**Arabidopsis thaliana GLO3 (Peroxisomal (S)-2-hydroxyacid oxidase GLO3)**

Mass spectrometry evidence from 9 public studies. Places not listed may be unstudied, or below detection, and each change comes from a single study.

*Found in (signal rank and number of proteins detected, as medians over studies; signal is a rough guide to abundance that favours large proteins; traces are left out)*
* seed; no. 1500 of 7800 (1 study)
* embryo; no. 830 of 1900 (1 study)
* seedling; no. 3500 of 6100 (3 studies, 2700 to 4000)
* shoot; no. 3600 of 6100 (2 studies, 3300 to 4000)
* root; no. 4500 of 7300 (2 studies, 4200 to 4800)
* whole plant; no. 5200 of 8300 (2 studies, 4400 to 6100)